== Mus musculus Myl10 (Myosin regulatory light chain 10) ==

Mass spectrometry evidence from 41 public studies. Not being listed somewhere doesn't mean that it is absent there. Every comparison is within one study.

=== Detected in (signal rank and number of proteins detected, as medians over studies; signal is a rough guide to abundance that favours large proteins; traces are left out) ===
ileum: rank 47 of 1600 (1 study)
splenic red pulp macrophages: rank 450 of 6400 (1 study)
feces: rank 300 of 990 (1 study)
cardiomyocytes: rank 780 of 5500 (1 study)
pancreatic cancer cells: rank 980 of 7100 (1 study)
thoracic aorta: rank 1200 of 7900 (1 study)
muscle-tendon junction: rank 900 of 3400 (1 study)
tibialis anterior muscle: rank 930 of 2500 (2 studies, 610 to 1200)
gastrocnemius muscle: rank 1200 of 3500 (2 studies, 80 to 2400)
aorta: rank 1400 of 4800 (1 study)
soleus muscle: rank 1800 of 4500 (6 studies, 1500 to 1900)
kidney cortex: rank 1100 of 1800 (1 study)
abscess interface (Mus musculus with Staphylococcus aureus): rank 1300 of 2200 (1 study)
skeletal muscle: rank 1800 of 3700 (9 studies, middle half 1000 to 2500)
forebrain: rank 2500 of 7600 (1 study)
peritoneal macrophages: rank 2800 of 6800 (1 study)
heart: rank 2300 of 3900 (5 studies, 850 to 2500)
intestine: rank 3300 of 8000 (1 study)
IMG microglial cells: rank 3800 of 8300 (1 study)
mini-oocytes: rank 3700 of 6000 (1 study)
hippocampus: rank 5400 of 8400 (1 study)
colon: rank 5100 of 7500 (1 study)
hepatoma cells: rank 6000 of 8600 (1 study)

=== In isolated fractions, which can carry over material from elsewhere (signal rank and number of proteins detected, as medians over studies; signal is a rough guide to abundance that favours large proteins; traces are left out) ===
prostate dorsolateral lobe, extracellular matrix: rank 330 of 1200 (1 study)
gonadal white adipocytes, culture medium: rank 1400 of 6900 (1 study)

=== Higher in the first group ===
mouse embryonic stem cells (E14TG2a) differentiated towards epiblast-like cells | 72 h of epiblast-like cell induction vs untreated | quantified only in 72 h (n=4)
cultured primary mouse mast cells | IL-4 vs untreated | 2.6-fold (n=4)
cultured primary mouse mast cells | IgE and IL-4 vs untreated | 2.8-fold (n=4)
cultured primary mouse mast cells | IgE and IL-33 vs untreated | 1.8-fold (n=4)
cultured primary mouse mast cells | IL-4 and IL-33 vs untreated | 2.7-fold (n=4)
cultured primary mouse mast cells | IgE, IL-4 and IL-33 vs untreated | 2.2-fold (n=4)